# Mus musculus Gatd1, Glutamine amidotransferase-like class 1 domain-containing protein 1 [Q8BFQ8]

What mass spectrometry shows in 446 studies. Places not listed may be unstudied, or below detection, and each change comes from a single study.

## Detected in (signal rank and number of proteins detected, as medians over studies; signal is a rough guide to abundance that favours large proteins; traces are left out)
- forearm bone | #270 of 6400 (1 study)
- pelvis | #310 of 6100 (1 study)
- femur | #330 of 6200 (1 study)
- calvaria | #310 of 4600 (1 study)
- mini-oocytes | #740 of 6000 (1 study)
- saliva | #540 of 2700 (1 study)
- peritoneal macrophages | #900 of 6800 (1 study)
- midbrain | #810 of 5100 (1 study)
- nucleus accumbens | #1000 of 5400 (1 study)
- alveolar macrophages | #1000 of 4000 (1 study)
- cultured microglia | #1300 of 7000 (1 study)
- microglia | #1300 of 6100 (8 studies, middle half 930 to 1700)
- hippocampal neurons | #1400 of 7300 (2 studies, 1100 to 1700)
- oocytes | #1200 of 4700 (2 studies, 1100 to 1200)
- astrocytes | #1600 of 6800 (2 studies, 1200 to 1900)
- leukemia stem cells | #1500 of 6100 (2 studies, 560 to 2400)
- embryonic cerebral cortex | #1500 of 6200 (2 studies, 1300 to 1700)
- hypothalamus | #1500 of 6000 (7 studies, 1100 to 2800)
- macrophages | #1500 of 5500 (2 studies, 1300 to 1700)
- cortical cultures | #1400 of 4200 (1 study)
- Hoxb8-derived macrophages | #1500 of 5100 (2 studies, 1300 to 1700)
- marginal zone B cells | #1500 of 4900 (1 study)
- splenic marginal zone B cells | #1500 of 4900 (1 study)
- naive CD4+ T cells | #1300 of 3800 (1 study)
- liver-recruited macrophages | #1500 of 4600 (1 study)
- BV-2 cells | #1700 of 6100 (4 studies, 1500 to 2400)
- cortical cultures (Mus musculus with Human alphaherpesvirus 1) | #1400 of 4100 (1 study)
- peripheral nerve | #1200 of 2900 (1 study)
- hippocampus | #1500 of 4500 (35 studies, middle half 1400 to 2100)
- bone marrow-derived macrophages | #1800 of 6100 (9 studies, middle half 1400 to 2400)
- cortex | #1500 of 4200 (3 studies, 1300 to 1700)
- subcutaneous white adipose tissue | #1800 of 6100 (3 studies, 1800 to 2300)
- pancreatic cancer cells | #2000 of 7100 (1 study)
- dentate gyrus | #1500 of 3800 (2 studies, 1000 to 1900)
- spleen | #2100 of 7500 (9 studies, middle half 1700 to 2700)
- brain endothelial cells | #2000 of 6400 (2 studies, 1700 to 2300)
- dorsal root ganglion | #2300 of 8800 (2 studies, 2000 to 2700)
- cerebral cortex | #1900 of 5600 (12 studies, middle half 1600 to 2300)
- primary neurons | #2400 of 9200 (1 study)
- kidney glomerulus | #2300 of 8800 (1 study)
- brain | #1900 of 5600 (35 studies, middle half 1600 to 2100)
- corpus callosum | #1800 of 5100 (2 studies, 1600 to 2100)
- glomeruli | #2500 of 9700 (1 study)
- preosteoclasts | #1900 of 5600 (1 study)
- gonadal adipose tissue | #2100 of 6400 (1 study)
- striatum | #2000 of 6100 (6 studies, 820 to 4500)
- sciatic nerve | #2100 of 6400 (5 studies, 1200 to 2600)
- ventral tegmental area | #1500 of 3200 (1 study)
- pancreatic epithelial cells | #1900 of 5400 (1 study)
- testis | #2400 of 8400 (3 studies, 1300 to 5500)
- E0771 cells | #2100 of 6000 (1 study)
- bone marrow inflammatory monocytes | #2200 of 6700 (1 study)
- neuroblastoma tumor | #2400 of 8200 (2 studies, 1600 to 3200)
- pancreatic islets | #2300 of 7200 (4 studies, 1500 to 2800)
- AML cells | #2000 of 5600 (1 study)
- thoracic aorta | #2400 of 7900 (1 study)
- large intestine | #2400 of 7300 (1 study)
- C2C12 cells | #2100 of 6100 (2 studies, 1800 to 2500)
- full-grown oocytes | #1800 of 4200 (1 study)
- splenic red pulp macrophages | #2200 of 6400 (1 study)
- thymus | #2500 of 7900 (2 studies, 2200 to 2700)
- gonadal white adipocytes | #2500 of 7600 (1 study)
- bone marrow neutrophils | #1800 of 4000 (3 studies, 1700 to 2700)
- nucleus pulposus | #1800 of 4300 (1 study)
- mIMCD3 cells | #2100 of 5500 (1 study)
- intestinal epithelial cells | #2400 of 7300 (1 study)
- primary myoblasts | #2200 of 6000 (1 study)
- B cells | #2200 of 6000 (1 study)
- bone marrow monocytes | #1800 of 4100 (1 study)
- cerebellum | #2000 of 4500 (10 studies, middle half 1500 to 2200)
- subcutaneous adipose tissue | #2300 of 6200 (2 studies, 1600 to 3100)
- dentate gyrus granule cell layer | #1800 of 3700 (1 study)
- visceral adipose tissue | #2400 of 6300 (2 studies, 1800 to 2900)
- brainstem | #2100 of 5000 (2 studies, 2000 to 2300)
- ovary | #2500 of 6900 (2 studies, 2200 to 2800)
- liver endothelial cells | #2000 of 4100 (1 study)
- lens fiber cells | #1500 of 2300 (1 study)
- colon | #2700 of 7500 (5 studies, 1700 to 2700)
- lung | #2400 of 6300 (13 studies, middle half 2200 to 3100)
- peritoneal exudate cells | #2100 of 4700 (1 study)
- retina | #2300 of 5400 (6 studies, 2100 to 4000)
- cortical neurons | #2400 of 5800 (6 studies, 1300 to 5500)
- kidney | #2400 of 5700 (21 studies, middle half 1800 to 2800)
- lineage-negative bone marrow cells | #2000 of 4000 (1 study)
- hippocampal graft (Homo sapiens with Mus musculus) | #2700 of 7600 (1 study)
- inhibitory forebrain neurons | #1900 of 3800 (1 study)
- blood progenitor cells | #2900 of 8300 (1 study)
- hippocampal CA pyramidal cell layer | #1900 of 3800 (1 study)
- cortico-hippocampal neurons | #2000 of 3800 (1 study)
- pericytes | #2200 of 5000 (1 study)
- medial prefrontal cortex | #1600 of 2400 (1 study)
- activated B cells | #2800 of 7800 (2 studies, 2300 to 3300)
- stomach | #2800 of 7700 (3 studies, 2100 to 3500)
- lung neutrophils | #2100 of 4000 (2 studies, 1500 to 2600)
- cortical neurons (Mus musculus with West Nile virus) | #2300 of 4800 (1 study)
- peritoneal mast cells | #2300 of 4700 (1 study)
- epididymal white adipose tissue | #2600 of 6200 (3 studies, 2300 to 2700)
- blastocyst | #2200 of 4300 (2 studies, 1600 to 2800)
- J774A.1 cells | #2500 of 5900 (1 study)
- immortalized bone marrow-derived macrophages | #2200 of 4400 (5 studies, 980 to 3300)
- calvarial osteoblasts | #2300 of 4800 (1 study)
- spinal cord | #2000 of 3400 (4 studies, 1700 to 3000)
- bone marrow | #3000 of 7600 (2 studies, 2400 to 3500)
- distal colon | #2600 of 6000 (1 study)
- skeletal muscle | #2800 of 6600 (2 studies, 2600 to 2900)
- olfactory bulb | #2400 of 4800 (2 studies, 1400 to 3400)
- glomerulus | #2800 of 6300 (3 studies, 1000 to 2800)
- liver | #2500 of 5400 (57 studies, middle half 2000 to 3100)
- Hoxb8-derived neutrophils | #2200 of 3900 (1 study)
- mixed forebrain culture | #2000 of 3300 (1 study)
- small cell lung cancer cells | #2600 of 5700 (1 study)
- primary hepatocytes | #2500 of 4900 (2 studies, 2100 to 2800)
- Hoxb8 progenitor cells | #2400 of 4800 (1 study)
- LLC cells | #2600 of 5500 (1 study)
- RAW264.7 cells | #2500 of 5300 (3 studies, 1800 to 2600)
- ileum | #2700 of 6100 (1 study)
- spleen B cells | #2700 of 5900 (2 studies, 2100 to 3400)
- neocortex | #2500 of 5100 (1 study)
- proximal colon | #2700 of 5900 (1 study)
- cultured hippocampal neurons | #2400 of 4400 (1 study)
- forebrain excitatory neurons | #2500 of 4700 (1 study)
- CD8+ T cells | #3000 of 6700 (9 studies, middle half 2800 to 3200)
- iKras PDAC cells | #2600 of 5100 (1 study)
- liver sinusoidal endothelial cells | #2900 of 6500 (1 study)
- adipose tissue | #3000 of 6500 (1 study)
- bone marrow-derived dendritic cells | #2100 of 3200 (1 study)
- embryonic fibroblasts | #3000 of 6400 (17 studies, middle half 2700 to 3400)
- skin | #2800 of 5500 (2 studies, 1900 to 3700)
- paw skin | #3100 of 6900 (2 studies, 2900 to 3300)
- hepatocytes | #2600 of 4900 (2 studies, 1800 to 3400)
- podocytes | #3200 of 7400 (1 study)
- neural stem cells | #2900 of 6000 (2 studies, 1300 to 4500)
- prefrontal cortex | #3000 of 6200 (3 studies, 2500 to 3400)
- lens | #2100 of 3200 (1 study)
- B16 cells | #2800 of 5600 (1 study)
- GT1-7 cells | #2300 of 3700 (1 study)
- thalamus | #3600 of 8800 (1 study)
- blood myeloid cells | #3000 of 6000 (1 study)
- spinal cord macrophages | #3500 of 8400 (1 study)
- CD4+ T cells | #3100 of 6600 (6 studies, 2100 to 4100)
- spleen T cells | #2200 of 3300 (1 study)
- embryonic stem cells | #2900 of 5600 (13 studies, middle half 2600 to 3400)
- AML12 cells | #2500 of 4100 (3 studies, 2200 to 2600)
- C2C12 myotubes | #2400 of 3800 (3 studies, 1300 to 3300)
- aorta | #2600 of 4200 (2 studies, 2500 to 2600)
- MutuDC cells | #3200 of 6400 (1 study)
- T cells | #3400 of 7400 (1 study)
- preMegE bone marrow progenitors | #2600 of 4200 (1 study)
- Hepa 1-6 cells | #3600 of 7800 (1 study)
- cardiac outflow tract | #3200 of 6200 (1 study)
- IMG microglial cells | #3600 of 7700 (2 studies, 2900 to 4300)
- forepaw | #2400 of 3500 (1 study)
- preCFU-E bone marrow progenitors | #2700 of 4400 (1 study)
- pancreas | #3600 of 7400 (2 studies, 3400 to 3800)
- frontal cortex | #3000 of 5400 (2 studies, 2500 to 3600)
- cytotoxic T cells | #3400 of 6700 (4 studies, 2300 to 3900)
- activated splenocytes | #3000 of 5000 (1 study)
- hematopoietic progenitor cells | #3500 of 6600 (1 study)
- spinal cord stem cell cultures | #3700 of 7700 (1 study)
- fibroblasts | #3400 of 6400 (2 studies, 3000 to 3900)
- NIH-3T3 cells | #3000 of 4900 (5 studies, 2300 to 3400)
- muscle stem cells | #3300 of 5900 (2 studies, 2600 to 4100)
- brown adipose tissue | #3400 of 6000 (4 studies, 3100 to 3800)
- hepatoma cells | #4100 of 8600 (1 study)
- somites | #3900 of 7500 (1 study)
- soleus muscle | #2900 of 4200 (1 study)
- anterior presomitic mesoderm | #3900 of 7500 (1 study)
- lung adenocarcinoma cells | #3400 of 5500 (1 study)
- bEnd.3 cells | #3300 of 5300 (2 studies, 3200 to 3400)
- cecum | #3000 of 4200 (1 study)
- mammary xenograft tumor (Homo sapiens with Mus musculus) | #4100 of 8100 (1 study)
- activated CD4+ T cells | #3100 of 4600 (2 studies, 3000 to 3200)
- γδT17 cells | #3600 of 6100 (1 study)
- posterior presomitic mesoderm | #4000 of 7400 (1 study)
- small intestine | #3700 of 6000 (2 studies, 3100 to 4300)
- cortical astrocytes | #3900 of 6500 (1 study)
- intestine | #4200 of 7600 (3 studies, 2200 to 4300)
- forebrain | #4200 of 7600 (1 study)
- kidney tubules | #3900 of 6600 (1 study)
- lung fibroblasts | #4100 of 7100 (1 study)
- immortalized macrophages | #3400 of 4900 (1 study)
- right atrium | #3600 of 5500 (1 study)
- heart | #4100 of 6800 (2 studies, 3700 to 4400)
- LM3 cells | #3800 of 5800 (1 study)
- left atrium | #3700 of 5500 (1 study)
- spermatocytes | #4300 of 7000 (1 study)
- pluripotent stem cells | #4300 of 7000 (1 study)
- BMA3.1A7 cells | #3800 of 5500 (1 study)
- spermatogonia | #4400 of 7300 (1 study)
- ML-1 cells | #4500 of 7100 (1 study)
- Th17 cells | #4200 of 6000 (1 study)
- N9 microglia | #4400 of 6300 (1 study)
- colon epithelial cells | #4600 of 6800 (3 studies, 2600 to 4900)
- mast cells | #4600 of 6600 (1 study)
- MIN6 cells | #5600 of 8300 (1 study)

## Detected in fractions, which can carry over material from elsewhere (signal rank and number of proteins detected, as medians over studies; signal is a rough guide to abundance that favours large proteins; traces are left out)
- cortical neuron neurites, neurites | #700 of 4500 (1 study)
- brain microvessels, microvascular fragments | #1300 of 9100 (1 study)
- bone marrow, cytoplasm | #1200 of 7300 (1 study)
- frontal cortex, synaptosomes | #830 of 3000 (1 study)
- cortical neuron soma, soma | #1300 of 5800 (1 study)
- C2C12 cells, cytoplasm | #1400 of 6900 (1 study)
- bone marrow neutrophils, neutrophil extracellular traps | #1200 of 4600 (1 study)
- kidney, nuclear extract | #1600 of 7200 (1 study)
- embryonic stem cells, chromatin | #1700 of 7900 (1 study)
- hippocampus, cytosol | #1900 of 7800 (1 study)
- hippocampus, synaptosomes | #2100 of 8100 (1 study)
- cerebral cortex, cytosol | #2100 of 8200 (1 study)
- cerebral cortex, synaptosomes | #2100 of 8100 (1 study)
- striatum, synaptosomes | #2100 of 7800 (1 study)

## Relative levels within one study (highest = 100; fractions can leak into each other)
- cultured microglia 100, microglia 74, BV-2 cells 49
- brain 100, kidney 85, subcutaneous white adipose tissue 69, gonadal adipose tissue 57, down to heart 19
- fractions of 4T1 cells: 2800 g pellet 100, large extracellular vesicles 92, small extracellular vesicles 40, blebbisomes 31, down to motile vesicles 7

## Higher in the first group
- 3T3-L1 adipocytes differentiated in culture | Lactobacillus reuteri lysate vs untreated, day 8 of differentiation | 1.5x (n=4)
- epididymal visceral white adipose tissue of mice | 4 weeks high-fat diet then 4 weeks chow vs 8 weeks regular chow | 2.2x (n=5)
- heart tissue of mice | heterozygous Chchd10 mutant knock-in vs wild type | 1.5x (n=4)
- mini-gut organoids grown from mouse Lgr5+ intestinal stem cells in Matrigel | differentiated enterocyte-like state (Wnt inhibition with IWP-2) vs crypt-like state (Wnt stimulation with CHIR99021) | 1.7x (n=3)
- mini-gut organoids grown in Matrigel from mouse Lgr5+ intestinal stem cells | differentiated (Wnt inhibition, IWP-2) vs crypt-like (Wnt stimulation, CHIR99021) | 1.7x (n=3)
- oocyte-like cells (mini-oocytes) induced in culture from mouse embryonic stem cells vs fully grown oocytes collected from ovaries of mice | 4F mini-oocytes (day 21) vs in vivo fully grown oocytes | 4.2x (n=3)
- oocyte-like cells (mini-oocytes) induced in culture from mouse embryonic stem cells vs fully grown oocytes collected from ovaries of mice | 8F mini-oocytes (day 21) vs in vivo fully grown oocytes | 3.4x (n=3)
- primary hepatocytes isolated from liver of adult male C57BL/6NTac mice and 2D-cultured vs liver of adult male C57BL/6NTac mice | 24 h 2D culture of primary hepatocytes vs whole liver | 2x (n=8)

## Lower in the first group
- primary B cells from mouse lymph nodes, activated in culture | LPS + IL-4 stimulation vs naive | 1.6x (n=3)
- primary B cells from mouse lymph nodes | activated vs naive | 2x (n=3)
- CD19+ B cells sorted from lymph nodes of adult C57BL/6 mice | LPS and IL-4 (24 h) vs naive | 1.8x (n=3)
- B cells purified from lymph nodes of adult C57BL/6 mice | anti-CD40 + IL-4 (40 h) vs naive | 2.2x (n=3)
- B cells purified from lymph nodes of adult C57BL/6 mice | anti-IgM (40 h) vs naive | 2.4x (n=3)
- B cells purified from lymph nodes of adult C57BL/6 mice | anti-IgM + anti-CD40 (40 h) vs naive | 2.9x (n=3)
- B cells purified from lymph nodes of adult C57BL/6 mice | anti-IgM + anti-CD40 + IL-4 (40 h) vs naive | 3.6x (n=3)
- B cells purified from lymph nodes of adult C57BL/6 mice | anti-IgM + IL-4 (40 h) vs naive | 3.7x (n=3)
- mouse embryonic fibroblasts and early iPSC colonies during reprogramming with Yamanaka factors | CYLD-deficient vs wild-type, day 3 of reprogramming | 1.7x (n=3)
- mouse embryonic fibroblasts and early iPSC colonies during reprogramming with Yamanaka factors | CYLD-deficient vs wild-type, day 4 of reprogramming | 2x (n=3)
- mouse embryonic stem cells (E14TG2a) differentiated towards epiblast-like cells | 48 h of epiblast-like cell induction vs untreated | 1.6x (n=4)
- epiblast-like cells differentiated for 48 h from mouse J1 embryonic stem cells vs naive mouse J1 embryonic stem cells cultured in 2i/LIF | epiblast-like cells (48 h differentiation) vs naive embryonic stem cells, both wild type | 1.8x (n=3)
- mouse embryonic stem cell-derived gastruloids | 96 h vs 0 h | 1.9x (n=3)
- intestinal epithelial cells isolated from the colon of mice | wild-type Citrobacter rodentium infection vs uninfected | 1.3x (n=2)
- mouse kidney medullary (KM) cells | ethanol vs untreated, in Bbs4 knockout cells | quantified only in Bbs4 KO untreated (n=3)
- CD11b-positive microglia isolated from cerebrum of mice | APP NL-G-F knock-in vs wild type, 12 months old | 1.6x (n=3)
- oocytes isolated from mouse ovaries | postnatal day 5 vs day 2 | 2.1x (n=6)
- oocytes isolated from mouse ovaries | postnatal day 15 vs day 10 | 2.1x (n=6)

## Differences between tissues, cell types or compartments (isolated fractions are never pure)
- extracellular vesicles from mouse 4T1 breast cancer cells | MoVes vs large EVs | 16x lower (n=3)
- Mus musculus | brain capillary fraction vs whole brain lysate | 3x lower (n=4)
- Mus musculus | isolated brain endothelial cells vs full brain tissue | 1.5x lower (n=4)
- Mus musculus nuclear extract | kidney vs liver, ZT4 | 2.1x higher (n=3)
- Mus musculus nuclear extract | kidney vs liver, ZT7 | 2x higher (n=3)
- mouse neural stem cells | nucleus vs cytosol | 1.9x lower (n=4)
- Mus musculus | thymus vs spleen | quantified only in spleen (n=3)